Collagen type IV alpha 3 chain (Col4a3), Rattus norvegicus

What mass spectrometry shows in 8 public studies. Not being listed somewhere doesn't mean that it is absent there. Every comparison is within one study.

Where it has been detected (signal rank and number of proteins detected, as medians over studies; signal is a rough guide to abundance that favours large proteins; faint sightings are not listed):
  lung  no. 460 of 5100 (1 study)
  glomerulus  no. 590 of 6200 (1 study)
  kidney  no. 640 of 6500 (2 studies, 560 to 720)
  kidney tubules  no. 1200 of 5900 (1 study)
  heart  no. 1700 of 4600 (3 studies, 320 to 1800)

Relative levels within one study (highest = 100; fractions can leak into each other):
  lung 100, kidney 80, testis 34
  microvascular fragment spheroids 100, tumor cell spheroids 38, angiotumoroids 23

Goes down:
  angiotumoroid (tumor cells plus microvascular fragments) vs microvascular fragment spheroid [angiotumoroids of primary rat breast tumor cells co-cultured with adipose-derived microvascular fragments in low-attachment culture vs spheroids of rat adipose-derived microvascular fragments grown in low-attachment culture]: 4.2-fold (n=4)

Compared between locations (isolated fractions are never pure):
  defect callus with scaffold vs contralateral bone, non-diabetic rats, 21 days [femoral bone tissue of rats]: 2-fold lower (n=4)
  defect callus with scaffold vs contralateral bone, diabetic rats, 21 days [femoral bone tissue of rats]: 1.5-fold lower (n=4)
  testis vs kidney [Rattus norvegicus]: 2.2-fold lower (n=4)